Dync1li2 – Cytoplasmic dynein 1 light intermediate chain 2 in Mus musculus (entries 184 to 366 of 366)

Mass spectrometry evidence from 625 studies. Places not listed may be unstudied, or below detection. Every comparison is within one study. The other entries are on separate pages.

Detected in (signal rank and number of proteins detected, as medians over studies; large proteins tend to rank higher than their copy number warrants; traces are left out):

  bone marrow-derived dendritic cells [#1600 of 2900 (2 studies)]
  skeletal muscle [#1900 of 3800 (9 studies, middle half 1800 to 2100)]
  skin [#1600 of 2700 (3 studies, 1300 to 1600)]
  intestinal crypts [#2000 of 4100 (1 study)]
  mammary tumor cells [#1600 of 2700 (1 study)]
  cerebrospinal fluid [#1600 of 2800 (1 study)]
  circle of Willis [#1900 of 4000 (1 study)]
  Hepa 1-6 cells [#2700 of 7800 (1 study)]
  saliva [#1500 of 2200 (1 study)]
  prostate [#1700 of 3100 (2 studies, 1700 to 1800)]
  cultured hippocampal neurons [#2100 of 4400 (1 study)]
  cancer-associated fibroblasts [#2400 of 5500 (1 study)]
  immortalized bone marrow-derived macrophages [#2300 of 5100 (3 studies, 2200 to 3300)]
  preosteoclasts [#2400 of 5600 (1 study)]
  back skin [#1900 of 3600 (1 study)]
  bone marrow-derived dendritic cells (Mus musculus with Murine coronavirus) [#1600 of 2600 (1 study)]
  Pfa1 embryonic fibroblasts [#1700 of 2800 (1 study)]
  gastrocnemius muscle [#2000 of 3800 (4 studies, 1300 to 2800)]
  J774A.1 cells [#2500 of 5900 (1 study)]
  pancreatic cancer cells [#2800 of 7100 (1 study)]
  Th2 cells [#2800 of 7200 (2 studies, 2100 to 3500)]
  kidney tubules [#2600 of 6100 (2 studies, 2100 to 3100)]
  forepaw [#1900 of 3500 (1 study)]
  AML cells [#2500 of 5600 (1 study)]
  bone marrow [#2900 of 7600 (2 studies, 2800 to 3000)]
  RAW264.7 cells (Mus musculus with Streptococcus suis) [#1800 of 2800 (1 study)]
  blood progenitor cells [#3100 of 8300 (1 study)]
  B cells [#2800 of 7000 (2 studies, 1600 to 4100)]
  IMG microglial cells [#3100 of 7700 (2 studies, 3000 to 3100)]
  thymus [#3100 of 7900 (2 studies, 3000 to 3200)]
  pluripotent stem cells [#2900 of 7000 (1 study)]
  activated B cells [#3100 of 7800 (2 studies, 2900 to 3300)]
  peritoneal mast cells [#2500 of 4700 (1 study)]
  jejunum [#2700 of 5400 (3 studies, 1700 to 2900)]
  bone marrow neutrophils [#2400 of 4100 (2 studies, 2000 to 2700)]
  preMegE bone marrow progenitors [#2400 of 4200 (1 study)]
  fetal liver HSPCs [#2300 of 3800 (1 study)]
  liver [#2800 of 5600 (55 studies, middle half 2200 to 3100)]
  ileum [#2900 of 6100 (1 study)]
  morula [#2200 of 3300 (1 study)]
  RAW264.7 cells [#2800 of 5300 (3 studies, 2000 to 2800)]
  hematopoietic progenitor cells [#3200 of 6600 (1 study)]
  CD8+ T cells [#3200 of 6800 (10 studies, middle half 2500 to 3600)]
  lung neutrophils [#2400 of 3800 (1 study)]
  liver-recruited macrophages [#2700 of 4600 (1 study)]
  retinal progenitor cells [#2700 of 4700 (1 study)]
  primary myoblasts [#3100 of 6000 (1 study)]
  embryonic stem cells [#3000 of 5700 (15 studies, middle half 2800 to 3300)]
  bone marrow monocytes [#2600 of 4100 (1 study)]
  intestinal organoids [#2900 of 5300 (2 studies, 2700 to 3200)]
  preCFU-E bone marrow progenitors [#2700 of 4400 (1 study)]
  BV-2 cells [#3200 of 6100 (4 studies, 700 to 4300)]
  kidney medullary cells [#2700 of 4200 (1 study)]
  MIN6 cells [#3800 of 8300 (1 study)]
  splenic red pulp macrophages [#3400 of 6400 (1 study)]
  mammary xenograft tumor (Homo sapiens with Mus musculus) [#3800 of 8100 (1 study)]
  blood basophils [#2600 of 3700 (1 study)]
  CGR8 cells [#3300 of 6000 (1 study)]
  blastocyst [#2900 of 4400 (3 studies, 2600 to 3900)]
  MH22a cells [#3400 of 6300 (1 study)]
  T cells [#3600 of 6800 (2 studies, 3000 to 4200)]
  immortalized macrophages [#3100 of 4900 (1 study)]
  natural killer cells [#3000 of 4600 (2 studies, 2700 to 3200)]
  hepatocytes [#3800 of 7100 (2 studies, 3200 to 4400)]
  CD4+ T cells [#3900 of 7100 (5 studies, 3200 to 4200)]
  lymph node T cells [#3900 of 7000 (1 study)]
  blood myeloid cells [#3600 of 6000 (1 study)]
  Th17 cells [#3700 of 6000 (1 study)]
  cytotoxic T cells [#3900 of 6700 (4 studies, 3300 to 4400)]
  gastruloids [#3500 of 5000 (1 study)]
  bone marrow inflammatory monocytes [#4100 of 6700 (1 study)]
  Ba/F3 cells [#3800 of 5700 (1 study)]
  embryo [#3900 of 5700 (1 study)]
  forearm bone [#4200 of 6400 (1 study)]
  hippocampal graft (Homo sapiens with Mus musculus) [#4600 of 7600 (1 study)]
  femur [#4200 of 6200 (1 study)]

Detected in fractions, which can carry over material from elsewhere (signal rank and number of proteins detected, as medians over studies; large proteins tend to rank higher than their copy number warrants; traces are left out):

  embryonic fibroblasts, chromatin gradient fraction 2 [#160 of 1900 (1 study)]
  neocortex, 80S ribosomes [#380 of 2200 (1 study)]
  cerebral cortex, synaptoneurosomes [#910 of 8600 (1 study)]
  spinal cord, insoluble fraction [#660 of 3800 (1 study)]
  heart left ventricle, soluble fraction [#870 of 5500 (1 study)]
  bone marrow, membranes [#1100 of 8900 (1 study)]
  C2C12 cells, cytoplasm [#990 of 6900 (1 study)]
  brain microvessels, microvascular fragments [#1200 of 9100 (1 study)]
  brain, membranes [#810 of 4000 (2 studies, 520 to 1100)]
  primary myoblasts, cytoplasm [#830 of 3800 (1 study)]
  C2C12 cells, nucleus [#1000 of 5800 (1 study)]
  brain, synaptic vesicles [#770 of 3100 (1 study)]
  frontal cortex, synaptosomes [#770 of 3000 (1 study)]
  brain, synaptoneurosomes [#940 of 4300 (1 study)]
  cortical neuron neurites, neurites [#980 of 4500 (1 study)]
  astrocytes, culture medium [#900 of 3400 (1 study)]
  cortical neuron soma, soma [#1200 of 5800 (1 study)]
  cerebral cortex, cytosol [#1400 of 8200 (1 study)]
  hippocampus, cytosol [#1400 of 7800 (1 study)]
  striatum, synaptosomes [#1400 of 7800 (1 study)]
  gonadal white adipocytes, culture medium [#1400 of 6900 (1 study)]
  lung, nuclear extract [#1500 of 7400 (1 study)]
  cerebral cortex, synaptosomes [#1400 of 6400 (2 studies)]
  inferior colliculus, synaptosome-enriched P2 fraction [#1300 of 4700 (1 study)]
  small intestinal epithelial cells, cytosol [#1300 of 4900 (1 study)]
  brain and spinal cord, myelin [#1300 of 4400 (1 study)]
  hippocampus, synaptosomes [#1600 of 6600 (2 studies, 1300 to 1800)]

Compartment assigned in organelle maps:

  cytoplasm [liver]

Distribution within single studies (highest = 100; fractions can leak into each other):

  brain 100, kidney 32, liver 30
  cultured microglia 100, microglia 43, BV-2 cells 33
  brain 100, kidney 35, liver 30
  brain 100, lung 82, large intestine 55, gonadal adipose tissue 50, down to heart 23
  fractions of 4T1 cells: large extracellular vesicles 100, 2800 g pellet 90, blebbisomes 41, small extracellular vesicles 39, down to motile vesicles 8

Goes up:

  primary B cells from mouse lymph nodes, activated in culture | LPS + IL-4 stimulation vs naive | 5.8x (n=3)
  primary B cells from mouse lymph nodes | activated vs naive | 2.9x (n=3)
  CD19+ B cells sorted from lymph nodes of adult C57BL/6 mice | LPS and IL-4 (24 h) vs naive | 2.3x (n=3)
  B cells purified from lymph nodes of adult C57BL/6 mice | anti-CD40 (40 h) vs naive | 1.8x (n=3)
  B cells purified from lymph nodes of adult C57BL/6 mice | anti-CD40 + IL-4 (40 h) vs naive | 2.1x (n=3)
  B cells purified from lymph nodes of adult C57BL/6 mice | anti-IgM (40 h) vs naive | 2.4x (n=3)
  B cells purified from lymph nodes of adult C57BL/6 mice | anti-IgM + anti-CD40 (40 h) vs naive | 2.1x (n=3); this study has 2 more such comparisons
  blastocysts from C57BL/6J female x PWK/PhJ male mice, cultured in vitro from 8-cell embryos vs full-grown oocytes of C57BL/6J female mice | blastocyst vs full-grown oocyte | 1.9x (n=2)
  cytoplasmic fraction of bone marrow cells from INR leukemic mice co-cultured with bone marrow endothelial cells | Compound 27 Elovl1 inhibitor (5 days) vs vehicle | 1.6x (n=3)
  CD8+ T cells from wild-type mice | CD3/CD28 stimulation for 48 h vs not stimulated, Foxk1 knockout | 1.9x (n=4)
  female 1.8 XX mouse embryonic stem cells | Klhl13 and Dusp9 heterozygous deletion vs XX wild type | 1.5x (n=6)
  mouse embryonic stem cell-derived gastruloids | 120 h vs 0 h | 1.6x (n=3)
  livers of adult female mice after 24 h fasting | hepatocyte Tsc1 knockout with RagA GTP vs wild type | 1.7x (n=4)
  cytoplasmic fraction of livers from 3-month-old C57BL/6 mice | hepatocyte-specific Atg7 knockout vs control | 1.9x
  allograft tumors of mouse melanoma cells grown in C57BL/6 mice | Ndufs4 knockout vs non-targeting control | 1.4x (n=4)
  mouse MH22a hepatoma cells | tirapazamine-resistant subline (kept in 5 µM tirapazamine) vs parental line | 1.4x (n=3)
  oocyte-like cells (mini-oocytes) induced in culture from mouse embryonic stem cells vs fully grown oocytes collected from ovaries of mice | 4F mini-oocytes (day 21) vs in vivo fully grown oocytes | 1.6x (n=3)
  oocyte-like cells (mini-oocytes) induced in culture from mouse embryonic stem cells vs fully grown oocytes collected from ovaries of mice | 8F mini-oocytes (day 21) vs in vivo fully grown oocytes | 1.7x (n=3)
  spinal cord of mice | spinal cord injury (7 days) vs sham | 43x (n=3)
  spinal cord of mice | spinal cord injury (28 days) vs sham | 55x (n=3)

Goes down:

  EpCAM+ colonic epithelial cells sorted from distal colon of C57BL/6 mice | wild-type C. rodentium-attached cells (6 dpi) vs uninfected | 2.1x (n=3)
  EpCAM+ colonic epithelial cells sorted from distal colon of C57BL/6 mice | CRM12 C. rodentium-attached cells (6 dpi) vs uninfected | 1.8x (n=3)
  mouse embryonic fibroblasts and early iPSC colonies during reprogramming with Yamanaka factors | CYLD-deficient vs wild-type, day 3 of reprogramming | 1.6x (n=3)
  mouse embryonic fibroblasts and early iPSC colonies during reprogramming with Yamanaka factors | CYLD-deficient vs wild-type, day 4 of reprogramming | 2.2x (n=3)
  mouse embryonic stem cells (E14TG2a) differentiated towards epiblast-like cells | 48 h of epiblast-like cell induction vs untreated | 1.6x (n=4)
  mouse embryonic stem cells (E14TG2a) differentiated towards epiblast-like cells | 72 h of epiblast-like cell induction vs untreated | 1.7x (n=4)
  mouse E14Tg2a embryonic stem cells | serum/LIF steady state vs 2iL ground state | 1.7x (n=3)
  mouse E14Tg2a embryonic stem cells | 2iL to serum/LIF for 3 days vs 2iL | 1.7x (n=3)
  ultrapure mitochondria isolated from hearts of 17-week-old mice | Ssbp1 knockout vs control | 1.7x (n=5)
  intestinal epithelial cells isolated from the colon of mice | wild-type Citrobacter rodentium infection vs uninfected | 1.5x (n=2)
  liver of mice | advanced NASH (fibrotic) vs normal | 3.5x (n=8)
  mouse embryonic fibroblast (MEF) cells | osmotic stress (sucrose 450 mosm/L, 24 h) vs control medium, both mock transfected | 1.9x (n=5)
  mouse embryonic fibroblast (MEF) cells | osmotic stress (sucrose 450 mosm/L, 24 h) vs control medium, both Bpgm knockdown | 1.8x (n=5)
  mouse NIH-3T3 fibroblasts | valinomycin vs vehicle | 1.9x (n=3)
  mouse NIH/3T3 fibroblasts | cycloheximide vs control | 1.7x (n=4)
  testes of adult mice | Mov10l1 conditional knockout vs littermate control | 1.6x (n=5)

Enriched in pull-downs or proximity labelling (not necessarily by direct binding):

  cerebral cortex of E18.5 mouse embryos | anti-Menin pull-down vs control IgG pull-down | 180x (n=2)
  streptavidin pull-downs from plantar paw skin of adult mice fed biotin water | Advillin-Cre TurboID vs Cre-negative control, both given biotin water | 3.5x (n=9)
  pull-downs with biotinylated peptides from sciatic nerve axoplasm of mice | R3 peptide pull-down vs A3 control peptide pull-down | 11x (n=3)
  pull-downs with biotinylated peptides from sciatic nerve axoplasm of mice | R4 peptide pull-down vs N4 control peptide pull-down | 9.2x (n=3)

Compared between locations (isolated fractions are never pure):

  extracellular vesicles from mouse 4T1 breast cancer cells | MoVes vs small EVs | 4.2x lower (n=3)
  extracellular vesicles from mouse 4T1 breast cancer cells | MoVes vs large EVs | 14x lower (n=3)
  Mus musculus | brain capillary fraction vs whole brain lysate | 2x lower (n=4)
  Mus musculus | isolated brain endothelial cells vs full brain tissue | 1.7x lower (n=4)
  Mus musculus synaptic membranes | cerebellum vs hippocampus, males | 1.5x higher (n=4)
  FACS-sorted cells from mouse embryonic stem cell-derived gastruloids | BFP-positive vs reporter-negative cells | 1.9x lower (n=3)
  FACS-sorted cells from mouse embryonic stem cell-derived gastruloids | RFP-positive vs reporter-negative cells | 1.7x lower (n=3)
  Mus musculus | kidney vs brain | 3.2x lower (n=2)
  Mus musculus | kidney vs brain | 2.9x lower (n=2)
  Mus musculus nuclear extract | kidney vs liver, ZT4 | 1.5x higher (n=3)
  Mus musculus | liver vs brain | 3.4x lower (n=2)
  Mus musculus nuclear extract | lung vs liver, ZT7 | 4.4x higher (n=3)
  Mus musculus nuclear extract | lung vs liver, ZT10 | 4x higher (n=3)
  mouse neural stem cells | nucleus vs cytosol | 1.7x lower (n=4)
  Mus musculus | sorted mast cells vs total peritoneal exudate cells | 1.8x lower (n=6)
  Mus musculus | pDC vs cDC2 | 1.5x higher (n=4)
  Mus musculus | epithelial cell-enriched fraction vs whole jejunum tissue | 1.5x lower (n=9)

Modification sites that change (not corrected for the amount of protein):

  S194 phosphorylation (Q6PDL0): mouse 3T3-L1 adipocytes differentiated in culture | dexamethasone vs untreated, both unstimulated | 1.5x lower (n=4)
  S203 phosphorylation (Q6PDL0): mouse 3T3-L1 adipocytes differentiated in culture | insulin (100 nM, 10 min) vs no insulin, in control cells | quantified only in control insulin (n=6)
  S383 phosphorylation (Q6PDL0): Erk1-knockout, Erk2-null mouse embryonic stem cells expressing analogue-sensitive Erk2 Q103A and inducible cRAF-ErT2 | 1-NM-PP1 vs DMSO pretreatment, both with 4OHT induction | 1.4x higher (n=3)
  S391 phosphorylation (Q6PDL0): cultured hippocampal neurons from mouse embryos (DIV21) | high KCl (56 mM, 5 min) vs low KCl (5.6 mM, 5 min) | 1.4x lower (n=4)
  S391 phosphorylation (Q6PDL0): quiescent primary lung fibroblasts from mice, grown to confluence in culture | 450 mOsm/l medium vs 350 mOsm/l control, both at 37 °C | 3.1x lower (n=2)
  S391 phosphorylation (Q6PDL0): quiescent primary lung fibroblasts from mice, grown to confluence in culture | 32 °C vs 37 °C, both in 350 mOsm/l medium | 1.8x lower (n=2)
  S407 phosphorylation (Q6PDL0): cultured hippocampal neurons from mouse embryos (DIV21) | high KCl (56 mM, 5 min) vs low KCl (5.6 mM, 5 min) | 2.2x lower (n=4)
  S407 phosphorylation (Q6PDL0): mouse NIH3T3 cell clones stably expressing human Erk1 | day 3 vs day 1 after plating, Erk1 R84H | 2.9x lower (n=3)
  S407 phosphorylation (Q6PDL0): mouse NIH3T3 cell clones stably expressing human Erk1 | day 3 vs day 1 after plating, Erk1 R84S | 2.3x lower (n=3)
  S411 phosphorylation (Q6PDL0): mouse 3T3-L1 adipocytes differentiated in culture | dexamethasone vs untreated, both unstimulated | 3.5x lower (n=4)
  S443 phosphorylation (Q6PDL0): quiescent primary lung fibroblasts from mice, grown to confluence in culture | 450 mOsm/l medium vs 350 mOsm/l control, both at 37 °C | 1.6x lower (n=2)
  S446 phosphorylation (Q6PDL0): 3T3-L1 adipocytes differentiated in culture from fibroblasts | insulin stimulation vs no insulin, both untreated | 2.1x higher (n=4)
  S446 phosphorylation (UID22875): mouse IB10 embryonic stem cells | 0.1 Gy X-rays vs unirradiated, 0.5 h after irradiation | 1.7x lower (n=6)
  S446 phosphorylation (Q6PDL0): cultured hippocampal neurons from mouse embryos (DIV21) | high KCl (56 mM, 5 min) vs low KCl (5.6 mM, 5 min) | 1.9x lower (n=4)
  S487 phosphorylation (Q6PDL0): cultured hippocampal neurons from mouse embryos (DIV21) | high KCl (56 mM, 5 min) vs low KCl (5.6 mM, 5 min) | 1.8x higher (n=4)
  T376 phosphorylation (Q6PDL0): cultured hippocampal neurons from mouse embryos (DIV21) | high KCl (56 mM, 5 min) vs low KCl (5.6 mM, 5 min) | 1.5x lower (n=4)